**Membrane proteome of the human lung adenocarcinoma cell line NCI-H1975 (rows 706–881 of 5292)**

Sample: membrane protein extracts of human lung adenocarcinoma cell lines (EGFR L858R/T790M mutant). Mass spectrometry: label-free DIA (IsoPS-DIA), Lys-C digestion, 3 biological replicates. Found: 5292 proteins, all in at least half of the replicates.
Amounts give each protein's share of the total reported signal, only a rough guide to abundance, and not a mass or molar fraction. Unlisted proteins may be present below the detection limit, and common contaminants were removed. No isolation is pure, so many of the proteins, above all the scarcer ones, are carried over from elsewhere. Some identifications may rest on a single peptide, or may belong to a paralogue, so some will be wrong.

| gene | protein | share (%) | annotated in |
| --- | --- | --- | --- |
| SDCBP | Syntenin-1 | 0.018 | cell junction and focal adhesion |
| SDC4 | Syndecan-4 | 0.018 | membrane and secreted |
| RPL21 | Large ribosomal subunit protein eL21 | 0.018 | cytoplasm and cytosol |
| EPHB4 | Ephrin type-B receptor 4 | 0.017 | cell membrane |
| EMB | Embigin | 0.017 | cell membrane and synapse |
| TMEM97 | Sigma intracellular receptor 2 | 0.017 | rough endoplasmic reticulum membrane and nucleus |
| FSCN1 | Fascin | 0.017 | cytoplasm and cytosol |
| CD58 | Lymphocyte function-associated antigen 3 | 0.017 | cell membrane |
| IPO5 | Importin-5 | 0.017 | cytoplasm and nucleus |
| SRSF1 | Serine/arginine-rich splicing factor 1 | 0.017 | cytoplasm and nucleus |
| ANXA5 | Annexin A5 | 0.017 |  |
| NUP93 | Nuclear pore complex protein Nup93 | 0.017 | nucleus and nuclear pore complex |
| NUP133 | Nuclear pore complex protein Nup133 | 0.017 | nucleus and nuclear pore complex |
| SRP54 | Signal recognition particle subunit SRP54 | 0.017 | nucleus and cytoplasm |
| NAP1L1 | Nucleosome assembly protein 1-like 1 | 0.017 | nucleus and melanosome |
| SLC44A2 | Choline transporter-like protein 2 | 0.017 | cell membrane and mitochondrion |
| IMPDH2 | Inosine-5'-monophosphate dehydrogenase 2 | 0.017 | cytoplasm and nucleus |
| COPB1 | Coatomer subunit beta | 0.017 | cytoplasm and Golgi |
| FHL1 | Four and a half LIM domains protein 1 | 0.017 | cytoplasm and nucleus |
| DDB1 | DNA damage-binding protein 1 | 0.017 | cytoplasm and nucleus |
| RPL31 | Large ribosomal subunit protein eL31 | 0.017 | cytoplasm |
| EEA1 | Early endosome antigen 1 | 0.017 | cytoplasm and early endosome membrane |
| NSDHL | Sterol-4-alpha-carboxylate 3-dehydrogenase, decarboxylating | 0.017 | endoplasmic reticulum and lipid droplet |
| LARS1 | Leucine--tRNA ligase, cytoplasmic | 0.017 | cytoplasm |
| GHITM | Growth hormone-inducible transmembrane protein | 0.017 | mitochondrion |
| SAMM50 | Sorting and assembly machinery component 50 homolog | 0.017 | mitochondrion and cytoplasm |
| SRPRB | Signal recognition particle receptor subunit beta | 0.017 | endoplasmic reticulum |
| PDCD11 | Protein RRP5 homolog | 0.017 | nucleus and nucleolus |
| DNAJC5 | DnaJ homolog subfamily C member 5 | 0.017 | cytoplasm and cytosol |
| NDUFA9 | NADH dehydrogenase [ubiquinone] 1 alpha subcomplex subunit 9, mitochondrial | 0.017 | mitochondrion |
| KEAP1 | Kelch-like ECH-associated protein 1 | 0.017 | cytoplasm and nucleus |
| GLRX3 | Glutaredoxin-3 | 0.017 | cytoplasm and cytosol |
| EFCAB13 | EF-hand calcium-binding domain-containing protein 13 | 0.017 |  |
| CNNM4 | Metal transporter CNNM4 | 0.017 | cell membrane |
| VCL | Vinculin | 0.017 | cell membrane and cell junction |
| SEPTIN11 | Septin-11 | 0.017 | cytoplasm and cytoskeleton |
| FAS | Tumor necrosis factor receptor superfamily member 6 | 0.016 | cell membrane and membrane raft |
| ATP11C | Phospholipid-transporting ATPase IG | 0.016 | cell membrane and endoplasmic reticulum |
| DECR1 | 2,4-dienoyl-CoA reductase [(3E)-enoyl-CoA-producing], mitochondrial | 0.016 | mitochondrion |
| ACSL4 | Long-chain-fatty-acid--CoA ligase 4 | 0.016 | mitochondrion and peroxisome |
| HADHB | Trifunctional enzyme subunit beta, mitochondrial | 0.016 | mitochondrion and endoplasmic reticulum |
| CD151 | CD151 antigen | 0.016 | cell membrane |
| RPLP2 | Large ribosomal subunit protein P2 | 0.016 |  |
| GGT1 | Glutathione hydrolase 1 proenzyme | 0.016 | cell membrane |
| TSPAN14 | Tetraspanin-14 | 0.016 | cell membrane |
| HIGD1A | HIG1 domain family member 1A, mitochondrial | 0.016 | mitochondrion |
| NOMO1 | BOS complex subunit NOMO1 | 0.016 | endoplasmic reticulum |
| TMCO1 | Calcium load-activated calcium channel | 0.016 | endoplasmic reticulum and Golgi |
| PRPS1 | Ribose-phosphate pyrophosphokinase 1 | 0.016 |  |
| COPE | Coatomer subunit epsilon | 0.016 | cytoplasm and Golgi |
| RTCB | RNA-splicing ligase RtcB homolog | 0.016 | nucleus and cytoplasm |
| PANX1 | Pannexin-1 | 0.016 | cell membrane and endoplasmic reticulum |
| ATP11A | Phospholipid-transporting ATPase IH | 0.016 | cell membrane and early endosome |
| EIF4G2 | Eukaryotic translation initiation factor 4 gamma 2 | 0.016 |  |
| MCM4 | DNA replication licensing factor MCM4 | 0.016 | nucleus and chromosome |
| ENDOD1 | Endonuclease domain-containing 1 protein | 0.016 | secreted |
| ACP3 | Prostatic acid phosphatase | 0.016 | secreted and cell membrane |
| PSMB1 | Proteasome subunit beta type-1 | 0.016 | cytoplasm and nucleus |
| TUBB6 | Tubulin beta-6 chain | 0.016 | cytoplasm and cytoskeleton |
| KPNA2 | Importin subunit alpha-1 | 0.016 | cytoplasm and nucleus |
| PSMA2 | Proteasome subunit alpha type-2 | 0.016 | cytoplasm and nucleus |
| GET3 | ATPase GET3 | 0.016 | cytoplasm and endoplasmic reticulum |
| IARS2 | Isoleucine--tRNA ligase, mitochondrial | 0.016 | mitochondrion |
| EIF5B | Eukaryotic translation initiation factor 5B | 0.016 | cytoplasm |
| MYO6 | Unconventional myosin-VI | 0.016 | Golgi and nucleus |
| HKDC1 | Hexokinase HKDC1 | 0.016 | cytoplasm and mitochondrion |
| YWHAB | 14-3-3 protein beta/alpha | 0.016 | cytoplasm and melanosome |
| MATR3 | Matrin-3 | 0.016 | nucleus |
| SOD2 | Superoxide dismutase [Mn], mitochondrial | 0.016 | mitochondrion |
| SPTLC2 | Serine palmitoyltransferase 2 | 0.016 | endoplasmic reticulum |
| SF3B3 | Splicing factor 3B subunit 3 | 0.016 | nucleus |
| KIAA0319L | Dyslexia-associated protein KIAA0319-like protein | 0.016 | cytoplasmic granule membrane and Golgi |
| EEF1A2 | Elongation factor 1-alpha 2 | 0.016 | endoplasmic reticulum |
| FTH1 | Ferritin heavy chain | 0.016 | cytoplasm and lysosome |
| PLSCR1 | Phospholipid scramblase 1 | 0.016 | cell membrane and nucleus |
| SCCPDH | Saccharopine dehydrogenase-like oxidoreductase | 0.016 |  |
| FLII | Protein flightless-1 homolog | 0.016 | nucleus and cytoplasm |
| TRAP1 | Heat shock protein 75 kDa, mitochondrial | 0.016 | mitochondrion |
| RANBP1 | Ran-specific GTPase-activating protein | 0.016 |  |
| RAB12 | Ras-related protein Rab-12 | 0.016 | recycling endosome membrane and lysosome |
| H1-0 | Histone H1.0 | 0.016 | nucleus and chromosome |
| PES1 | Pescadillo homolog | 0.016 | nucleus and nucleolus |
| HYOU1 | Hypoxia up-regulated protein 1 | 0.016 | endoplasmic reticulum |
| UGDH | UDP-glucose 6-dehydrogenase | 0.016 |  |
| CTNNA1 | Catenin alpha-1 | 0.016 | cytoplasm and cytoskeleton |
| POLR2L | DNA-directed RNA polymerases I, II, and III subunit RPABC5 | 0.016 | nucleus and nucleolus |
| NUDT21 | Cleavage and polyadenylation specificity factor subunit 5 | 0.016 | nucleus and cytoplasm |
| PUF60 | Poly(U)-binding-splicing factor PUF60 | 0.016 | nucleus |
| LRRC8A | Volume-regulated anion channel subunit LRRC8A | 0.016 | cell membrane and lysosome |
| STXBP2 | Syntaxin-binding protein 2 | 0.016 |  |
| PUM3 | Pumilio homolog 3 | 0.016 | nucleus and nucleolus |
| CCAR2 | Cell cycle and apoptosis regulator protein 2 | 0.016 | nucleus and cytoplasm |
| PSMA5 | Proteasome subunit alpha type-5 | 0.016 | cytoplasm and nucleus |
| BRIX1 | Ribosome biogenesis protein BRX1 homolog | 0.016 | nucleus and nucleolus |
| GPI | Glucose-6-phosphate isomerase | 0.016 | cytoplasm and secreted |
| CADPS2 | Calcium-dependent secretion activator 2 | 0.016 | cytoplasmic vesicle membrane and synapse |
| MSH2 | DNA mismatch repair protein Msh2 | 0.016 | nucleus and chromosome |
| U2SURP | U2 snRNP-associated SURP motif-containing protein | 0.015 | nucleus |
| SNX12 | Sorting nexin-12 | 0.015 | membrane |
| MTA2 | Metastasis-associated protein MTA2 | 0.015 | nucleus |
| TMEM30A | Cell cycle control protein 50A | 0.015 | membrane and cell membrane |
| PHGDH | D-3-phosphoglycerate dehydrogenase | 0.015 |  |
| SEPTIN7 | Septin-7 | 0.015 | cytoplasm and chromosome |
| ABCF1 | ATP-binding cassette sub-family F member 1 | 0.015 | cytoplasm and nucleus |
| HNRNPUL2 | Heterogeneous nuclear ribonucleoprotein U-like protein 2 | 0.015 | nucleus |
| FBXO16 | F-box only protein 16 | 0.015 |  |
| UBA1 | Ubiquitin-like modifier-activating enzyme 1 | 0.015 | cytoplasm and mitochondrion |
| SNRPD1 | Small nuclear ribonucleoprotein Sm D1 | 0.015 | cytoplasm and cytosol |
| SH3BP4 | SH3 domain-binding protein 4 | 0.015 | membrane and clathrin-coated pit |
| IGF2R | Cation-independent mannose-6-phosphate receptor | 0.015 | Golgi and endosome membrane |
| HEATR1 | HEAT repeat-containing protein 1 | 0.015 | nucleus and nucleolus |
| SURF4 | Surfeit locus protein 4 | 0.015 | endoplasmic reticulum and Golgi |
| MPDU1 | Mannose-P-dolichol utilization defect 1 protein | 0.015 | membrane |
| HUWE1 | E3 ubiquitin-protein ligase HUWE1 | 0.015 | cytoplasm and nucleus |
| PERP | p53 apoptosis effector related to PMP-22 | 0.015 | cell junction and desmosome |
| RPL18A | Large ribosomal subunit protein eL20 | 0.015 | cytoplasm |
| BASP1 | Brain acid soluble protein 1 | 0.015 | cell membrane and cell projection |
| TSFM | Elongation factor Ts, mitochondrial | 0.015 | mitochondrion |
| COX7C | Cytochrome c oxidase subunit 7C, mitochondrial | 0.015 | mitochondrion |
| EIF3C | Eukaryotic translation initiation factor 3 subunit C | 0.015 | cytoplasm |
| TM9SF2 | Transmembrane 9 superfamily member 2 | 0.015 | endosome membrane and Golgi |
| NPEPPS | Puromycin-sensitive aminopeptidase | 0.015 | cytoplasm and cytosol |
| SMARCD2 | SWI/SNF-related matrix-associated actin-dependent regulator of chromatin subfamily D member 2 | 0.015 | nucleus |
| GCDH | Glutaryl-CoA dehydrogenase, mitochondrial | 0.015 | mitochondrion |
| GOSR1 | Golgi SNAP receptor complex member 1 | 0.015 | Golgi |
| BAIAP2 | BAR/IMD domain-containing adapter protein 2 | 0.015 | cytoplasm and membrane |
| CHD3 | Chromodomain-helicase-DNA-binding protein 3 | 0.015 | nucleus and pml body |
| SLC29A1 | Equilibrative nucleoside transporter 1 | 0.015 | basolateral cell membrane and apical cell membrane |
| RECQL | ATP-dependent DNA helicase Q1 | 0.015 | nucleus |
| ULBP3 | UL16-binding protein 3 | 0.015 | cell membrane |
| HNRNPM | Heterogeneous nuclear ribonucleoprotein M | 0.015 | nucleus and nucleolus |
| YWHAE | 14-3-3 protein epsilon | 0.015 | nucleus and cytoplasm |
| CORO1B | Coronin-1B | 0.015 | cytoplasm and cytoskeleton |
| ACSL1 | Long-chain-fatty-acid--CoA ligase 1 | 0.015 | mitochondrion and peroxisome |
| BAIAP2L1 | BAR/IMD domain-containing adapter protein 2-like 1 | 0.015 | cytoplasm and cytoskeleton |
| CAD | Multifunctional protein CAD | 0.015 | cytoplasm and nucleus |
| NDUFB6 | NADH dehydrogenase [ubiquinone] 1 beta subcomplex subunit 6 | 0.015 | mitochondrion |
| LDAF1 | Lipid droplet assembly factor 1 | 0.015 | endoplasmic reticulum and lipid droplet |
| RHOC | Rho-related GTP-binding protein RhoC | 0.015 | cell membrane and cleavage furrow |
| UPF1 | Regulator of nonsense transcripts 1 | 0.015 | cytoplasm and p-body |
| HSD17B12 | Very-long-chain 3-oxoacyl-CoA reductase | 0.015 | endoplasmic reticulum |
| MYBPC1 | Myosin-binding protein C, slow-type | 0.015 |  |
| RBBP7 | Histone-binding protein RBBP7 | 0.015 | nucleus |
| TPR | Nucleoprotein TPR | 0.014 | nucleus and nuclear pore complex |
| MPZL1 | Myelin protein zero-like protein 1 | 0.014 | membrane |
| DNAJB1 | DnaJ homolog subfamily B member 1 | 0.014 | cytoplasm and nucleus |
| PTPRF | Receptor-type tyrosine-protein phosphatase F | 0.014 | membrane |
| MYL6 | Myosin light polypeptide 6 | 0.014 |  |
| CBX3 | Chromobox protein homolog 3 | 0.014 | nucleus |
| TNPO1 | Transportin-1 | 0.014 | cytoplasm and nucleus |
| PSMD11 | 26S proteasome non-ATPase regulatory subunit 11 | 0.014 | nucleus and cytoplasm |
| RPL38 | Large ribosomal subunit protein eL38 | 0.014 | cytoplasm |
| SRSF2 | Serine/arginine-rich splicing factor 2 | 0.014 | nucleus and nucleoplasm |
| ATL3 | Atlastin-3 | 0.014 | endoplasmic reticulum |
| CMSS1 | Protein CMSS1 | 0.014 |  |
| IGF2BP3 | Insulin-like growth factor 2 mRNA-binding protein 3 | 0.014 | nucleus and cytoplasm |
| SYNJ2BP | Synaptojanin-2-binding protein | 0.014 | mitochondrion |
| THOC2 | THO complex subunit 2 | 0.014 | nucleus and cytoplasm |
| API5 | Apoptosis inhibitor 5 | 0.014 | nucleus and cytoplasm |
| DDX27 | Probable ATP-dependent RNA helicase DDX27 | 0.014 | nucleus and nucleolus |
| TAGLN2 | Transgelin-2 | 0.014 |  |
| PSMA6 | Proteasome subunit alpha type-6 | 0.014 | cytoplasm and nucleus |
| GPD2 | Glycerol-3-phosphate dehydrogenase, mitochondrial | 0.014 | mitochondrion |
| GSTO1 | Glutathione S-transferase omega-1 | 0.014 | cytoplasm and cytosol |
| HSD17B11 | Estradiol 17-beta-dehydrogenase 11 | 0.014 | endoplasmic reticulum and lipid droplet |
| NDUFA4 | Cytochrome c oxidase subunit NDUFA4 | 0.014 | mitochondrion |
| SLC44A1 | Choline transporter-like protein 1 | 0.014 | cell membrane and mitochondrion |
| CYB561 | Transmembrane ascorbate-dependent reductase CYB561 | 0.014 | cytoplasmic vesicle and secretory vesicle |
| RAD50 | DNA repair protein RAD50 | 0.014 | nucleus and chromosome |
| RBM28 | RNA-binding protein 28 | 0.014 | nucleus and nucleolus |
| MARS1 | Methionine--tRNA ligase, cytoplasmic | 0.014 | cytoplasm and cytosol |
| DYNC1LI1 | Cytoplasmic dynein 1 light intermediate chain 1 | 0.014 | cytoplasm and chromosome |
| NCSTN | Nicastrin | 0.014 | membrane and cytoplasmic vesicle membrane |
| KIRREL1 | Kin of IRRE-like protein 1 | 0.014 | cell membrane |
| UACA | Uveal autoantigen with coiled-coil domains and ankyrin repeats | 0.014 | nucleus and cytoplasm |
| LRP1 | Prolow-density lipoprotein receptor-related protein 1 | 0.014 | cell membrane and membrane |